## CEACAM1 – CEA cell adhesion molecule 1, Bos taurus

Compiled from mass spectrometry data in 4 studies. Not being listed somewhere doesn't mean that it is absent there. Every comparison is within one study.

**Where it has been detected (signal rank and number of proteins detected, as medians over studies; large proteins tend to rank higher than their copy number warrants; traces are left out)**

  submandibular gland — #1900 of 3100 (1 study)

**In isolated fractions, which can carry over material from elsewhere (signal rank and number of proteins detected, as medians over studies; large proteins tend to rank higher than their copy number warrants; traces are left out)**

  seminal plasma, extracellular vesicles — #66 of 1800 (1 study)
  uterine fluid, extracellular vesicles — #170 of 2100 (1 study)
  blood serum, filter-retained particles — #310 of 1100 (1 study)